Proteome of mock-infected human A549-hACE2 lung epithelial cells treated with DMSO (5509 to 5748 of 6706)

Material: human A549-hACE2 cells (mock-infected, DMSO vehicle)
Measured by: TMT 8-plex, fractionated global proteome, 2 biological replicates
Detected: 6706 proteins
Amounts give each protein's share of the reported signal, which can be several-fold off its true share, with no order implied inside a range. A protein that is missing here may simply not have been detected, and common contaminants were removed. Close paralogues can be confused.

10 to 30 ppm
ABCC11
ACAD8
ACOX3
ADCY3
AGGF1
ALDH1A3
ALG11
ALG9
ALKBH2
AMD1
ANKRD46
APOBEC3B
ARL15
ATF7
ATRIP
ATXN7L3B
BANP
BIN3
BLOC1S4
BLTP3A
BNIP3L
BORCS7
CASC3
CCM2
CCNB1
CDCA3
CDK8
CDYL
CENPC
CENPM
CEP170B
CEPT1
CES3
CFD
CLDN2
CLEC3B
CLK1
CLP1
CMTR2
COMMD3
COQ8A
CRMP1
CST3
CTDSP1
DCTN6
DENND1A
DHRS11
DIAPH3
DIP2C
DPH3
DPYSL4
DTNBP1
DUSP4
EAF1/EAF2
EEF1AKMT4/EEF1AKMT4-ECE2
EI24
ELF1
ENOSF1
EPB41L5
ERCC1
ERG28
ESRRA
ESS2
FAM111A
FAM3A
FASTKD3
FBXO28
FBXO38
FCHSD1
FEM1B
FGD4
FIBP
FKRP
FRMD8/FRMD8P1
GATC
GBA2
GCFC2
GGA2
GID8
GLIS3
GM2A
GPN1
GRAMD4
GXYLT1
HDAC3
HDHD2
HGSNAT
HSD17B8
HTRA1
IFT172
IFT22
INPP4A
IRF9
IRS1
ITPKC
KANSL1
KAT8
KDM5A
KMT2A
LATS1
LMBRD2
LONP2
LSM14B
LYRM1
MAF1
MAP9
MAPK8
MAPKAP1
MCRS1
MCUB
MED16
MED31
MED8
MICA
MICOS10
MIEF1
MLLT1
MNT
MOCOS
MTMR3
NCAPH2
NCOR1
NDST1
NDUFV3
NFYB
NGEF
NKIRAS1
NOL12
NOP10
NOPCHAP1
NRM
NRSN2
NSL1
NSMCE2
NSUN6
NUDT16
NUDT19
NUF2
NUP42
OBI1
OTUD5
OXLD1/ZNF598
PAAT
PAFAH2
PDF
PDSS2
PHAF1
PHC3
PHF21A
PHF23
PITX1
PLCH1
PLSCR3
PLXNB1
PMS1
POLE4
PON1
POP7
PPP1R35
PRKAA2
PRR15
PTBP2
PTCD2
R3HDM1
RAD51
RALGPS2
RAP2A
RAVER2
RBL1
RBMS1
RBMXL1
RBSN
RCCD1
RCOR3
RECQL5
RFTN1
RGS10
RHBDD2
RNASEH1
RNF121
RNF149
RNF25
SCYL3
SEC22A
SIRT2
SKA1
SLC20A1
SLC25A29
SLC25A40
SLC30A5
SLC37A4
SLC39A6
SLC6A6
SMIM12
SMIM20
SNTB1
SORL1
SP3
SPIN1
STBD1
STXBP5
SURF2
SYP
TAF7
TANC2
TC2N
TECPR2
TFAP2D
TIMM22
TK2
TMEM126B
TMEM177
TMEM192
TMEM237
TNFRSF10A
TOP3B
TPGS1
TRMU
TSC2
TSPYL1
TTC13
TTC17
TTC9C
TTF2
TUBAL3
TYW1B/TYW1
UBE2G2
UBE2J1
UNC119
UNK
URM1
UXS1
VMA12
WASF1
WDR47
WDR54
WIPI2
YIPF4
ZFTRAF1
ZNF428